== ST18 C2H2C-type zinc finger transcription factor (St18) in Rattus norvegicus ==

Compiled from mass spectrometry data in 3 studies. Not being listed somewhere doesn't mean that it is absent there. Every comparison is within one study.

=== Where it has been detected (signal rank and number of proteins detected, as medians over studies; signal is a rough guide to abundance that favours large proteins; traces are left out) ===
INS-1 832/13 cells: rank 1800 of 3200 (1 study)
INS-1E cells: rank 3400 of 10000 (1 study)
INS-1 cells: rank 3200 of 5000 (1 study)

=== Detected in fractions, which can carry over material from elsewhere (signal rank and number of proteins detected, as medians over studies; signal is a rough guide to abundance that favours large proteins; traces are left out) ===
INS-1E cells, nucleus: rank 940 of 9300 (1 study)

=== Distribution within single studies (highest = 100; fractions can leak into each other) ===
fractions of INS-1E cells: nucleus 100, membranes 14, whole 12, cytoplasm 3

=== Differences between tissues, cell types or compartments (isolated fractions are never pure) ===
Rattus norvegicus INS-1E cells | cytoplasm vs total lysate | 4.9× lower (n=3)
Rattus norvegicus INS-1E cells | nucleus vs total lysate | 7.7× higher (n=3)